Plasmodium falciparum PF3D7_0627700 (Transportin) [C6KTB3]

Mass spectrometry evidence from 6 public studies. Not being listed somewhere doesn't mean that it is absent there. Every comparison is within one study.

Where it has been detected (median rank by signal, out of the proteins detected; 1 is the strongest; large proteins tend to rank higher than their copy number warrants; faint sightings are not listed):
- cultured cells; no. 230 of 3500 (3 studies, 180 to 630)
- asexual blood stage (Plasmodium falciparum with Homo sapiens); no. 470 of 5900 (1 study)
- gametocytes; no. 400 of 4300 (1 study)
- stage V gametocytes; no. 470 of 2300 (1 study)
- cultured cells (Plasmodium falciparum with Homo sapiens); no. 1600 of 2500 (1 study)

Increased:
- Plasmodium falciparum parasites in cultured human red blood cells, whole cell lysate | GID2 knockout vs wild type | 2× (n=5)